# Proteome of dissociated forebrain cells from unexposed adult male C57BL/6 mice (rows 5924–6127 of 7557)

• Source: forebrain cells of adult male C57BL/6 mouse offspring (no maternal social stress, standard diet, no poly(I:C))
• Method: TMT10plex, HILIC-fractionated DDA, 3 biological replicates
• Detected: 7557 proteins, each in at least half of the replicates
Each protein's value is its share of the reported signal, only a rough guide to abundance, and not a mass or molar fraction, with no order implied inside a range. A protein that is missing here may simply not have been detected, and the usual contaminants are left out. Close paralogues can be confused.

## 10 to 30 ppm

| gene | protein |
| --- | --- |
| Abca3 | Phospholipid-transporting ATPase ABCA3 |
| Abcd4 | Lysosomal cobalamin transporter ABCD4 |
| Abi3 | ABI gene family member 3 |
| Adam15 | Disintegrin and metalloproteinase domain-containing protein 15 |
| Adcy6 | Adenylate cyclase type 6 |
| Adissp | Adipose-secreted signaling protein |
| Ahdc1 | Transcription factor Gibbin |
| Akap1 | A-kinase anchor protein 1, mitochondrial |
| Armc3 | Armadillo repeat-containing protein 3 |
| Atp13a3 | Polyamine-transporting ATPase 13A3 |
| Atp13a5 | Probable cation-transporting ATPase 13A5 |
| Bag4 | BAG family molecular chaperone regulator 4 |
| Borcs6 | BLOC-1-related complex subunit 6 |
| Bysl | Bystin |
| Ca13 | Carbonic anhydrase 13 |
| Cacnb3 | Voltage-dependent L-type calcium channel subunit beta-3 |
| Cbarp | Voltage-dependent calcium channel beta subunit-associated regulatory protein |
| Ccdc136 | Coiled-coil domain-containing protein 136 |
| Ccdc174 | Coiled-coil domain-containing protein 174 |
| Ccdc85c | Coiled-coil domain-containing protein 85C |
| Ccdc88c | Protein Daple |
| Cd99l2 | CD99 antigen-like protein 2 |
| Cdhr4 | Cadherin-related family member 4 |
| Cep41 | Centrosomal protein of 41 kDa |
| Cers1 | Ceramide synthase 1 |
| Cers5 | Ceramide synthase 5 |
| Cfh | Complement factor H |
| Cggbp1 | CGG triplet repeat-binding protein 1 |
| Chd9 | Chromodomain-helicase-DNA-binding protein 9 |
| Chn1 | N-chimaerin |
| Cln8 | Protein CLN8 |
| Clstn3 | Calsyntenin-3 |
| Colec12 | Collectin-12 |
| Ctla2a | Protein CTLA-2-alpha |
| Cyth3 | Cytohesin-3 |
| Dcx | Neuronal migration protein doublecortin |
| Dennd6a | Protein DENND6A |
| Desi1 | Desumoylating isopeptidase 1 |
| Dgat1 | Diacylglycerol O-acyltransferase 1 |
| Dock3 | Dedicator of cytokinesis protein 3 |
| Dtd2 | D-aminoacyl-tRNA deacylase 2 |
| Dusp23 | Dual specificity protein phosphatase 23 |
| Dvl2 | Segment polarity protein dishevelled homolog DVL-2 |
| Ednrb | Endothelin receptor type B |
| Eif4e3 | Eukaryotic translation initiation factor 4E type 3 |
| Ergic2 | Endoplasmic reticulum-Golgi intermediate compartment protein 2 |
| Etv6 | Transcription factor ETV6 |
| Fads6 | Fatty acid desaturase 6 |
| Fam241b | Protein FAM241B |
| Fblim1 | Filamin-binding LIM protein 1 |
| Fgf2 | Fibroblast growth factor 2 |
| Fhl2 | Four and a half LIM domains protein 2 |
| Filip1l | Filamin A-interacting protein 1-like |
| Fut9 | 4-galactosyl-N-acetylglucosaminide 3-alpha-L-fucosyltransferase 9 |
| Fxyd5 | FXYD domain-containing ion transport regulator |
| Galnt4 | Polypeptide N-acetylgalactosaminyltransferase 4 |
| Gdpgp1 | GDP-D-glucose phosphorylase 1 |
| Ggact | Gamma-glutamylaminecyclotransferase |
| Gimap1 | GTPase IMAP family member 1 |
| Glce | D-glucuronyl C5-epimerase |
| Gm45808 | Predicted gene 45808 |
| Gnl3l | Guanine nucleotide-binding protein-like 3-like protein |
| Gtdc1 | tRNA-queuosine alpha-mannosyltransferase |
| Heg1 | Protein HEG homolog 1 |
| Hrc | Histidine rich calcium binding protein |
| Iap | IgE-binding protein |
| Ifit2 | Interferon-induced protein with tetratricopeptide repeats 2 |
| Impa2 | Inositol monophosphatase 2 |
| Ing5 | Inhibitor of growth protein 5 |
| Ino80d | INO80 complex subunit D |
| Inpp5j | Phosphatidylinositol 4,5-bisphosphate 5-phosphatase A |
| Ints5 | Integrator complex subunit 5 |
| Iqsec3 | IQ motif and SEC7 domain-containing protein 3 |
| Itih5 | Inter-alpha-trypsin inhibitor heavy chain H5 |
| Ivns1abp | Influenza virus NS1A-binding protein homolog |
| Kcnc3 | Voltage-gated potassium channel KCNC3 |
| Kif13a | Kinesin-like protein KIF13A |
| Kif16b | Kinesin-like protein KIF16B |
| Klhdc7a | Kelch domain-containing protein 7A |
| Kmt2c | Histone-lysine N-methyltransferase 2C |
| Knl1 | Outer kinetochore KNL1 complex subunit KNL1 |
| Lamtor2 | Ragulator complex protein LAMTOR2 |
| Lamtor5 | Ragulator complex protein LAMTOR5 |
| Lancl3 | LanC-like protein 3 |
| Larp4 | La-related protein 4 |
| Lsg1 | Large subunit GTPase 1 homolog |
| Lsm4 | U6 snRNA-associated Sm-like protein LSm4 |
| Lyz2/Lyz1 | Lysozyme C-2 |
| Mal2 | Protein MAL2 |
| Mars2 | Methionine--tRNA ligase, mitochondrial |
| Meaf6 | Chromatin modification-related protein MEAF6 |
| Med28 | Mediator of RNA polymerase II transcription subunit 28 |
| Micall2 | MICAL-like protein 2 |
| mt-Nd2 | NADH-ubiquinone oxidoreductase chain 2 |
| Mthfr | Methylenetetrahydrofolate reductase (NADPH) |
| Myo1g | Unconventional myosin-Ig |
| Nanp | N-acylneuraminate-9-phosphatase |
| Nfatc1 | Nuclear factor of activated T-cells, cytoplasmic 1 |
| Nfkb2 | Nuclear factor NF-kappa-B p100 subunit |
| Nhsl1 | NHS-like protein 1 |
| Nktr | NK-tumor recognition protein |
| Nphp1 | Nephrocystin-1 |
| Npr2 | Atrial natriuretic peptide receptor 2 |
| Nsd3 | Histone-lysine N-methyltransferase NSD3 |
| Oas1a | 2'-5'-oligoadenylate synthase 1A |
| Oma1 | Metalloendopeptidase OMA1, mitochondrial |
| Osbpl7 | Oxysterol-binding protein |
| P2ry13 | P2Y purinoceptor 13 |
| Pak4 | Serine/threonine-protein kinase PAK 4 |
| Patj | InaD-like protein |
| Pcnx2 | Pecanex-like protein 2 |
| Pcp4 | Calmodulin regulator protein PCP4 |
| Pgs1 | CDP-diacylglycerol--glycerol-3-phosphate 3-phosphatidyltransferase, mitochondrial |
| Plekhg1 | Pleckstrin homology domain containing, family G (with RhoGef domain) member 1 |
| Pms2 | Mismatch repair endonuclease PMS2 |
| Ppp1r37 | Protein phosphatase 1 regulatory subunit 37 |
| Psmg2 | Proteasome assembly chaperone 2 |
| Purg | Purine-rich element-binding protein gamma |
| Q8C5K5 | Uncharacterized protein CXorf38 homolog |
| Q9D937 | Uncharacterized protein C11orf98 homolog |
| Rasa4 | Ras GTPase-activating protein 4 |
| Rdh10 | Retinol dehydrogenase 10 |
| Rfc2 | Replication factor C subunit 2 |
| Ric3 | Protein RIC-3 |
| Rnaseh2c | Ribonuclease H2 subunit C |
| Rnf170 | E3 ubiquitin-protein ligase RNF170 |
| Rpgrip1l | Protein fantom |
| Rps15 | Small ribosomal subunit protein uS19 |
| Scap | Sterol regulatory element-binding protein cleavage-activating protein |
| Senp8 | Sentrin-specific protease 8 |
| Serpinc1 | Antithrombin-III |
| Sgms1 | Phosphatidylcholine:ceramide cholinephosphotransferase 1 |
| Slc35a2 | UDP-galactose translocator |
| Slc35b2 | Adenosine 3'-phospho 5'-phosphosulfate transporter 1 |
| Slc39a14 | Metal cation symporter ZIP14 |
| Slc4a7 | Anion exchange protein |
| Slc67a1 | Solute carrier family 22 member 18 |
| Slco2b1 | Solute carrier organic anion transporter family member 2B1 |
| Smc5 | Structural maintenance of chromosomes protein 5 |
| Smg5 | Nonsense-mediated mRNA decay factor SMG5 |
| Snx13 | Sorting nexin-13 |
| Sult1a1 | Sulfotransferase 1A1 |
| Syne3 | Nesprin-3 |
| Taf2 | Transcription initiation factor TFIID subunit 2 |
| Taf6 | Transcription initiation factor TFIID subunit 6 |
| Tango2 | Transport and Golgi organization 2 homolog |
| Tcf4 | Transcription factor 4 |
| Tfcp2 | Alpha-globin transcription factor CP2 |
| Tiam2 | Rho guanine nucleotide exchange factor TIAM2 |
| Tie1 | Tyrosine-protein kinase receptor Tie-1 |
| Timm10 | Mitochondrial import inner membrane translocase subunit Tim10 |
| Tk2 | Thymidine kinase 2, mitochondrial |
| Tmbim1 | Protein lifeguard 3 |
| Tmem120a | Transmembrane protein 120A |
| Traf3ip1 | TRAF3-interacting protein 1 |
| Trafd1 | TRAF-type zinc finger domain-containing protein 1 |
| Trappc2 | Trafficking protein particle complex subunit 2 |
| Tril | TLR4 interactor with leucine rich repeats |
| Trp53i11 | Tumor protein p53-inducible protein 11 |
| Tspan15 | Tetraspanin-15 |
| Tsr1 | Pre-rRNA-processing protein TSR1 homolog |
| Tuba8 | Tubulin alpha-8 chain |
| Tut4 | Terminal uridylyltransferase 4 |
| Ubac1 | Ubiquitin-associated domain-containing protein 1 |
| Ugt1a6 | UDP-glucuronosyltransferase 1A6 |
| Urb1 | Nucleolar pre-ribosomal-associated protein 1 |
| Uros | Uroporphyrinogen-III synthase |
| Usp2 | Ubiquitin carboxyl-terminal hydrolase 2 |
| Vldlr | Very low-density lipoprotein receptor |
| Wwp2 | NEDD4-like E3 ubiquitin-protein ligase WWP2 |
| Zbtb7a | Zinc finger and BTB domain-containing protein 7A |
| Zfand2b | AN1-type zinc finger protein 2B |
| Zmynd10 | Zinc finger MYND domain-containing protein 10 |
| Znf143 | Zinc finger protein 143 |
| Znf219 | Zinc finger protein 219 |
| Znf22 | Zinc finger protein 22 |
| Zrsr2-ps1 | U2 small nuclear ribonucleoprotein auxiliary factor 35 kDa subunit-related protein 2-like |

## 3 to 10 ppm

| gene | protein |
| --- | --- |
| Abca4 | Retinal-specific phospholipid-transporting ATPase ABCA4 |
| Abhd17b | Alpha/beta hydrolase domain-containing protein 17B |
| B3galt6 | Beta-1,3-galactosyltransferase 6 |
| Ccdc102a | Coiled-coil domain-containing protein 102A |
| Cdk7 | Cyclin-dependent kinase 7 |
| Cep83 | Centrosomal protein of 83 kDa |
| Crtc3 | CREB-regulated transcription coactivator 3 |
| Dagla | Diacylglycerol lipase-alpha |
| Ddx24 | ATP-dependent RNA helicase DDX24 |
| Dstyk | Dual serine/threonine and tyrosine protein kinase |
| Hmg20a | High mobility group protein 20A |
| Ica1 | Islet cell autoantigen 1 |
| Ikbkg | NF-kappa-B essential modulator |
| Ing4 | Inhibitor of growth protein 4 |
| Mcm7 | DNA replication licensing factor MCM7 |
| Med15 | Mediator of RNA polymerase II transcription subunit 15 |
| Mest | Mesoderm-specific transcript protein |
| Ncoa6 | Nuclear receptor coactivator 6 |
| Notch1 | Neurogenic locus notch homolog protein 1 |
| Pmch | Pro-MCH |
| Prune2 | Protein prune homolog 2 |
| Selenos | Selenoprotein S |
| Suds3 | Sin3 histone deacetylase corepressor complex component SDS3 |
| Timmdc1 | Complex I assembly factor TIMMDC1, mitochondrial |
| Tubgcp6 | Gamma-tubulin complex component 6 |
| Yif1b | Protein YIF1B |
| Yipf3 | Protein YIPF3 |